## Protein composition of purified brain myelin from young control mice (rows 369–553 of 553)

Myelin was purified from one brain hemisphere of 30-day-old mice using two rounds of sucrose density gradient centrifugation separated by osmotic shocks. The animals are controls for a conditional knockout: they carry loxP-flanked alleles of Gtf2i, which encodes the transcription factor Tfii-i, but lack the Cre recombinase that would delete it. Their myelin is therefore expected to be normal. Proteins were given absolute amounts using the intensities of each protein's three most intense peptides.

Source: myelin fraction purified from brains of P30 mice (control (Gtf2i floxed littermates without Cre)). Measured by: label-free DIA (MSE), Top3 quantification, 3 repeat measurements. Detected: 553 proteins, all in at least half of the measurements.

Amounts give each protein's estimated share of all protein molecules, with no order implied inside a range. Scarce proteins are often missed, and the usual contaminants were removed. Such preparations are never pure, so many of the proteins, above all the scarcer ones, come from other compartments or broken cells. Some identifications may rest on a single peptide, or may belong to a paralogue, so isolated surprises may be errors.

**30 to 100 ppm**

| Gene | Protein |
| --- | --- |
| Acsl6 | Long-chain-fatty-acid--CoA ligase 6 |
| Actr1b | Beta-centractin |
| Actr3 | Actin-related protein 3 |
| Agk | Acylglycerol kinase, mitochondrial |
| Ahcyl1 | S-adenosylhomocysteine hydrolase-like protein 1 |
| Aldh3b1 | Aldehyde dehydrogenase family 3 member B1 |
| Aldob | Fructose-bisphosphate aldolase B |
| Ap1b1 | AP-1 complex subunit beta-1 |
| Ap2a2 | AP-2 complex subunit alpha-2 |
| Apoo | MICOS complex subunit Mic26 |
| App | Amyloid-beta precursor protein |
| Arf5 | ADP-ribosylation factor 5 |
| Arhgdia | Rho GDP-dissociation inhibitor 1 |
| Arl8b | ADP-ribosylation factor-like protein 8B |
| Arpc3 | Actin-related protein 2/3 complex subunit 3 |
| Asrgl1 | Isoaspartyl peptidase/L-asparaginase |
| Ass1 | Argininosuccinate synthase |
| Atp1a4 | Sodium/potassium-transporting ATPase subunit alpha-4 |
| Atp4a | Potassium-transporting ATPase alpha chain 1 |
| Atp6v0a1 | V-type proton ATPase 116 kDa subunit a 1 |
| Atp6v0d1 | V-type proton ATPase subunit d 1 |
| Auh | Methylglutaconyl-CoA hydratase, mitochondrial |
| Baiap2 | BAR/IMD domain-containing adapter protein 2 |
| Bphl | Serine hydrolase BPHL |
| Bsg | Basigin |
| Cacybp | Calcyclin-binding protein |
| Camk2g | Calcium/calmodulin-dependent protein kinase type II subunit gamma |
| Capn5 | Calpain-5 |
| Capza2 | F-actin-capping protein subunit alpha-2 |
| Cfl2 | Cofilin-2 |
| Clec2l | C-type lectin domain family 2 member L |
| Cntn2 | Contactin-2 |
| Cryab | Alpha-crystallin B chain |
| Csnk2a1 | Casein kinase II subunit alpha |
| Cst3 | Cystatin-C |
| Cyrib | CYFIP-related Rac1 interactor B |
| Des | Desmin |
| Diras2 | GTP-binding protein Di-Ras2 |
| Dnm1l | Dynamin-1-like protein |
| Dnm2 | Dynamin-2 |
| Dnm3 | Dynamin-3 |
| Echs1 | Enoyl-CoA hydratase, mitochondrial |
| Ezr | Ezrin |
| Fabp5 | Fatty acid-binding protein 5 |
| Gdi1 | Rab GDP dissociation inhibitor alpha |
| Gdi2 | Rab GDP dissociation inhibitor beta |
| Gls | Glutaminase kidney isoform, mitochondrial |
| Gna11 | Guanine nucleotide-binding protein subunit alpha-11 |
| Gnal | Guanine nucleotide-binding protein G(olf) subunit alpha |
| Gnaz | Guanine nucleotide-binding protein G(z) subunit alpha |
| Gng4 | Guanine nucleotide-binding protein G(I)/G(S)/G(O) subunit gamma-4 |
| Got1 | Aspartate aminotransferase, cytoplasmic |
| Gpd1 | Glycerol-3-phosphate dehydrogenase [NAD(+)], cytoplasmic |
| Gpd2 | Glycerol-3-phosphate dehydrogenase, mitochondrial |
| Gstm2 | Glutathione S-transferase Mu 2 |
| Gstm5 | Glutathione S-transferase Mu 5 |
| Hpca | Neuron-specific calcium-binding protein hippocalcin |
| Hras | GTPase HRas |
| Hspa1l | Heat shock 70 kDa protein 1-like |
| Hspa5 | Endoplasmic reticulum chaperone BiP |
| Hspa9 | Stress-70 protein, mitochondrial |
| Itpr1 | Inositol 1,4,5-trisphosphate-gated calcium channel ITPR1 |
| Krt18 | Keratin, type I cytoskeletal 18 |
| Krt7 | Keratin, type II cytoskeletal 7 |
| Lancl1 | Glutathione S-transferase LANCL1 |
| Lrrc57 | Leucine-rich repeat-containing protein 57 |
| Lynx1 | Ly-6/neurotoxin-like protein 1 |
| Map2k1 | Dual specificity mitogen-activated protein kinase kinase 1 |
| Mapk1 | Mitogen-activated protein kinase 1 |
| Marcks | Myristoylated alanine-rich C-kinase substrate |
| Mcam | Cell surface glycoprotein MUC18 |
| Mpp2 | MAGUK p55 subfamily member 2 |
| Myadm | Myeloid-associated differentiation marker |
| Myl12b | Myosin regulatory light chain 12B |
| Napa | Alpha-soluble NSF attachment protein |
| Napg | Gamma-soluble NSF attachment protein |
| Ndufa1 | NADH dehydrogenase [ubiquinone] 1 alpha subcomplex subunit 1 |
| Ndufa11 | NADH dehydrogenase [ubiquinone] 1 alpha subcomplex subunit 11 |
| Ndufa2 | NADH dehydrogenase [ubiquinone] 1 alpha subcomplex subunit 2 |
| Ndufa3 | NADH dehydrogenase [ubiquinone] 1 alpha subcomplex subunit 3 |
| Ndufs4 | NADH dehydrogenase [ubiquinone] iron-sulfur protein 4, mitochondrial |
| Ndufs5 | NADH dehydrogenase [ubiquinone] iron-sulfur protein 5 |
| Negr1 | Neuronal growth regulator 1 |
| Nras | GTPase NRas |
| Pdia3 | Protein disulfide-isomerase A3 |
| Pebp1 | Phosphatidylethanolamine-binding protein 1 |
| Ppp1ca | Serine/threonine-protein phosphatase PP1-alpha catalytic subunit |
| Ppp1cb | Serine/threonine-protein phosphatase PP1-beta catalytic subunit |
| Ppp3ca | Protein phosphatase 3 catalytic subunit alpha |
| Ppp3cc | Serine/threonine-protein phosphatase 2B catalytic subunit gamma isoform |
| Prkaca | cAMP-dependent protein kinase catalytic subunit alpha |
| Prkacb | cAMP-dependent protein kinase catalytic subunit beta |
| Prkar2b | cAMP-dependent protein kinase type II-beta regulatory subunit |
| Rab11a | Ras-related protein Rab-11A |
| Rab11b | Ras-related protein Rab-11B |
| Rab18 | Ras-related protein Rab-18 |
| Rab1b | Ras-related protein Rab-1B |
| Rab31 | Ras-related protein Rab-31 |
| Rab35 | Ras-related protein Rab-35 |
| Rab3c | Ras-related protein Rab-3C |
| Rab5b | Ras-related protein Rab-5B |
| Rab6a | Ras-related protein Rab-6A |
| Rab8b | Ras-related protein Rab-8B |
| Rac3 | Ras-related C3 botulinum toxin substrate 3 |
| Rap2b | Ras-related protein Rap-2b |
| Rida | 2-iminobutanoate/2-iminopropanoate deaminase |
| Sfxn1 | Sideroflexin-1 |
| Slc4a4 | Electrogenic sodium bicarbonate cotransporter 1 |
| Tagln3 | Transgelin-3 |
| Tnr | Tenascin-R |
| Tppp3 | Tubulin polymerization-promoting protein family member 3 |
| Tst | Thiosulfate sulfurtransferase |
| Ube2d3 | Ubiquitin-conjugating enzyme E2 D3 |
| Ube2l3 | Ubiquitin-conjugating enzyme E2 L3 |
| Ube2v1 | Ubiquitin-conjugating enzyme E2 variant 1 |
| Uchl1 | Ubiquitin carboxyl-terminal hydrolase isozyme L1 |
| Uqcr11 | Cytochrome b-c1 complex subunit 10 |
| Uqcrh | Cytochrome b-c1 complex subunit 6, mitochondrial |
| Vapa | Vesicle-associated membrane protein-associated protein A |
| Vat1 | Synaptic vesicle membrane protein VAT-1 homolog |
| Vcp | Transitional endoplasmic reticulum ATPase |
| Vim | Vimentin |
| Wdr1 | WD repeat-containing protein 1 |
| Ywhab | 14-3-3 protein beta/alpha |

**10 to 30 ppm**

| Symbol | Protein |
| --- | --- |
| Acat2 | Acetyl-CoA acetyltransferase, cytosolic |
| Aida | Axin interactor, dorsalization-associated protein |
| Atp12a | Potassium-transporting ATPase alpha chain 2 |
| Atp2b4 | Plasma membrane calcium-transporting ATPase 4 |
| Atp6v1b1 | V-type proton ATPase subunit B, kidney isoform |
| Camk2d | Calcium/calmodulin-dependent protein kinase type II subunit delta |
| Cdc42ep1 | Cdc42 effector protein 1 |
| Cpd | Carboxypeptidase D |
| Ctnnb1 | Catenin beta-1 |
| Dstn | Destrin |
| Dync1i2 | Cytoplasmic dynein 1 intermediate chain 2 |
| Ehd4 | EH domain-containing protein 4 |
| Eif5a2 | Eukaryotic translation initiation factor 5A-2 |
| Fermt2 | Fermitin family homolog 2 |
| Gapdhs | Glyceraldehyde-3-phosphate dehydrogenase, testis-specific |
| Gna12 | Guanine nucleotide-binding protein subunit alpha-12 |
| Gna14 | Guanine nucleotide-binding protein subunit alpha-14 |
| Gnat2 | Guanine nucleotide-binding protein G(t) subunit alpha-2 |
| Gnat3 | Guanine nucleotide-binding protein G(t) subunit alpha-3 |
| Gstm4 | Glutathione S-transferase Mu 4 |
| Hbb-y | Hemoglobin subunit epsilon-Y2 |
| Hk2 | Hexokinase-2 |
| Hsd17b10 | 3-hydroxyacyl-CoA dehydrogenase type-2 |
| Hspa2 | Heat shock-related 70 kDa protein 2 |
| Map2k4 | Dual specificity mitogen-activated protein kinase kinase 4 |
| Msn | Moesin |
| Ndrg3 | Protein NDRG3 |
| Pals2 | Protein PALS2 |
| Pklr | Pyruvate kinase PKLR |
| Ppp2r1a | Serine/threonine-protein phosphatase 2A 65 kDa regulatory subunit A alpha isoform |
| Prdx4 | Peroxiredoxin-4 |
| Prkca | Protein kinase C alpha type |
| Rab12 | Ras-related protein Rab-12 |
| Rab26 | Ras-related protein Rab-26 |
| Rab30 | Ras-related protein Rab-30 |
| Rab37 | Ras-related protein Rab-37 |
| Rab39a | Ras-related protein Rab-39A |
| Rab39b | Ras-related protein Rab-39B |
| Rab3b | Ras-related protein Rab-3B |
| Rab3d | Ras-related protein Rab-3D |
| Rab4a | Ras-related protein Rab-4A |
| Rab4b | Ras-related protein Rab-4B |
| Rab6b | Ras-related protein Rab-6B |
| Rab8a | Ras-related protein Rab-8A |
| Rap2c | Ras-related protein Rap-2c |
| Rras | Ras-related protein R-Ras |
| Sfn | 14-3-3 protein sigma |
| Slc25a31 | ADP/ATP translocase 4 |
| Trap1 | Heat shock protein 75 kDa, mitochondrial |
| Yes1 | Tyrosine-protein kinase Yes |
| Ywhah | 14-3-3 protein eta |

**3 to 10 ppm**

| Gene name | Name |
| --- | --- |
| Ckmt2 | Creatine kinase S-type, mitochondrial |
| Hbz | Hemoglobin subunit zeta |
| Hspa1a | Heat shock 70 kDa protein 1A |
| Krt20 | Keratin, type I cytoskeletal 20 |
| Krt8 | Keratin, type II cytoskeletal 8 |
| Rab13 | Ras-related protein Rab-13 |
| Rhoc | Rho-related GTP-binding protein RhoC |
| Septin10 | Septin-10 |
| Septin14 | Septin-14 |
| Tubb1 | Tubulin beta-1 chain |